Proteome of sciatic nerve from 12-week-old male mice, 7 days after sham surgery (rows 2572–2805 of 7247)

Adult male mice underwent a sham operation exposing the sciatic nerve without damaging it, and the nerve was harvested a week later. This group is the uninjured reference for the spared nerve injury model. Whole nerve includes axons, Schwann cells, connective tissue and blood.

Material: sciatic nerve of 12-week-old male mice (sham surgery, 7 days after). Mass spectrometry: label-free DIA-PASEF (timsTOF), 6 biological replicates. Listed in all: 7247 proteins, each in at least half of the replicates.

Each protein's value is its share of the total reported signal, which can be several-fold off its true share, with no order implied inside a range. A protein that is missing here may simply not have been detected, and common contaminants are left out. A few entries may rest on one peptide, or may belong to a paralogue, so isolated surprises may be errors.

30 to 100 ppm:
Abca9
Abcc1
Abhd16a
Acox1
Acy1
Adi1
Agrn
Ahcyl2
Aif1l
Alg2
Amdhd2
Ano10
Antxr2
Arfgap1
Arg1
Arglu1
Arhgap25
Arih1
Arpc5l
Arsb
Atad3
Atg5
Atp13a1
Atp8a1
Bclaf1
Btf3l4
Ccdc47
Ccny
Cd2ap
Cd74
Cd93
Cdc42se2
Ceacam1
Cfdp1
Chd4
Chmp1b2
Chmp2b
Ciapin1
Ckmt2
Cnbp
Cnn1
Cnot1
Cnot8
Cnpy4
Commd3
Copg2
Cpq
Crat
Csprs/Sp100
Ctbp2
Cthrc1
Dguok
Diaph1
Dip2b
Dock9
Dpm1
Dr1
Dtymk
Ebna1bp2
Ecpas
Efnb1
Eif5b
Elp3
Enpp1
Epn1/Epn3
Eps15l1
Eri3
Farp1
Fhod1
Folr2
Fsd1
Fsd1l
G3bp2
Gatd1
Gba1
Gimap4
Glb1
Gm10881
Gmpr2
Gnb4
Gnpnat1
Gns
Golph3
Gpnmb
Gstt3
Gtf2i
Hint2
Ifi35
Inf2
Ipo9
Irgm1
Itga5
Jpt1
Jup
Lamtor3
Lclat1
Lifr
Lrrc1/Scrib
Lrrfip1/Lrrfip2
Lsm12
Lsm7
Lsm8
Luc7l3
Macroh2a2
Man2a1
Manf
Maob
Map2
Map2k6
Mars1
Mbl1
Memo1
Metap2
Mfsd10
Mien1
Mindy1
Mmp14
Mmut
Mpc1
Mta2
Mtco1
Myef2
Ncf1
Ncoa7
Ndrg4
Ndufa6
Nek4
Ngfr
Nhlrc2
Nlrx1
Nop58
Nt5c2
Nudt2
Osbpl3
Pacs2
Papss2
Pcsk1n
Pdcd4
Pfas
Phlda3
Phldb1
Phyhip/Phyhipl
Pi16
Pik3r4
Pip4k2b
Pkn1
Plbd1
Plcb1
Plekhf1
Plvap
Plxnb2
Poldip2
Pon2
Ppp1r12b
Pttg1ip
Rab11fip5
Rab12
Rab23
Rab29/Rab32/Rab38
Rab33b
Rabep1
Rabgef1
Rabif
Rabl6
Rac2
Rad21
Rai14
Rbbp7
Rbm8a
Rnf114
Rp2
Rpl36
Rragc/Rragd
Rsl1d1
Sacs
Sap18
Sash1
Scd1
Sec63
Serhl
Serpina3m
Sf3a3
Sfrp5
Sgtb
Smarca5
Smarcc1/Smarcc2
Smim1
Snf8
Snrpe
Snu13
Srp54
Srr
Srrm2
Srrt
Ssbp1
Stard10
Stat5a/Stat5b
Strip1/Strip2
Strn
Strn3
Stub1
Stxbp2
Sult4a1
Syap1
Syn1
Syne1
Taok1
Tap1
Tbc1d17
Tgfbr2
Them6
Thrap3
Tia1/Tial1
Timm23
Timm44
Tmem19
Tmem33
Trim25
Trmt112
Tsfm
Tspan8
Ube2v2
Ube3c
Ublcp1
Ubtf
Ufm1
Usp15
Vac14
Vbp1
Vps13c
Wasl
Wdr48
Wnk1
Xpnpep3